DEAD-box ATP-dependent RNA helicase 46 (RH46) in Arabidopsis thaliana

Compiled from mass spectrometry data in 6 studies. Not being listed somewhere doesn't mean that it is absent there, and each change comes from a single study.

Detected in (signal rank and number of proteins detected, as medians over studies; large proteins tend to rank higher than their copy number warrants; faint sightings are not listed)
embryo [rank 1300 of 1900 (1 study)]
seed [rank 4200 of 7800 (1 study)]

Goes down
nitrogen starvation vs control with nitrogen [Arabidopsis thaliana Col-0 plants]: quantified only in control (n=4)

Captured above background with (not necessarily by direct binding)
nuclear TurboID-YFP-NLS vs wild type, both with 50 µM biotin for 3 h [streptavidin pull-downs from 5-day-old Arabidopsis thaliana seedlings]: quantified only in nuclear TbID 3 h (n=3)
ACINUS-TurboID vs TurboID-YFP control [streptavidin pull-downs from 10-day-old Arabidopsis thaliana seedlings]: 44× (n=3)
ACINUSΔRSB-TurboID vs TurboID-YFP control [streptavidin pull-downs from 10-day-old Arabidopsis thaliana seedlings]: 32× (n=3)
PININ-TurboID vs TurboID-YFP control [streptavidin pull-downs from 10-day-old Arabidopsis thaliana seedlings]: quantified only in PININ-TurboID (n=3)
SR45-TurboID vs TurboID-YFP control [streptavidin pull-downs from 10-day-old Arabidopsis thaliana seedlings]: 110× (n=3)
ACINUS ΔRSB-TurboID pull-down vs YFP-TurboID control [streptavidin pull-downs from biotin-treated Arabidopsis thaliana seedlings expressing TurboID fusions]: 5.6× (n=3)
RSB-TurboID pull-down vs YFP-TurboID control [streptavidin pull-downs from biotin-treated Arabidopsis thaliana seedlings expressing TurboID fusions]: 4.7× (n=3)